== ATP1A4, Sodium/potassium-transporting ATPase subunit alpha in Canis lupus [A0A5F4CDU7] ==

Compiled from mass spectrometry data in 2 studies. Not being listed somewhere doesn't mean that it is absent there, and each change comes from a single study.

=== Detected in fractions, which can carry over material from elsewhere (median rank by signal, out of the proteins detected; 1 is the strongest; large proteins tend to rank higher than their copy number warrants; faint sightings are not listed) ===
- ileum, mucus: no. 78 of 3100 (1 study)
- cecum, mucus: no. 75 of 2700 (1 study)
- proximal colon, mucus: no. 90 of 3200 (1 study)
- distal colon, mucus: no. 99 of 3600 (1 study)
- duodenum, mucus: no. 100 of 3300 (1 study)
- jejunum, mucus: no. 110 of 3500 (1 study)
- cerebrospinal fluid, extracellular vesicles: no. 210 of 1300 (1 study)

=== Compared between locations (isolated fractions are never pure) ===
- SEC fraction 3 (EV-enriched) vs intact CSF [pooled cerebrospinal fluid from dogs]: 46x higher (n=3)
- SEC fraction 3 vs SEC fraction 4 [pooled cerebrospinal fluid from dogs]: 7.4x higher (n=3)
- SEC fraction 3 vs SEC fraction 5 [pooled cerebrospinal fluid from dogs]: 22x higher (n=3)